## Equus caballus NHL repeat containing 2 (NHLRC2)

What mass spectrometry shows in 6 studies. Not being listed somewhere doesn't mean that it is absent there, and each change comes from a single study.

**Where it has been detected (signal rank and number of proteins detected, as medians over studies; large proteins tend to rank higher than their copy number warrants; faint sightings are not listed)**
• right ventricle [rank 550 of 4600 (1 study)]
• right atrium [rank 600 of 3900 (2 studies, 440 to 760)]
• left atrium [rank 620 of 3100 (3 studies, 420 to 800)]
• left ventricle [rank 890 of 3600 (2 studies, 560 to 1200)]
• superficial digital flexor tendon [rank 1100 of 4600 (1 study)]
• deep digital flexor tendon [rank 1200 of 3900 (1 study)]
• common digital extensor tendon [rank 1300 of 3800 (1 study)]
• articular cartilage [rank 1300 of 3000 (1 study)]
• myofibroblasts [rank 2000 of 3200 (1 study)]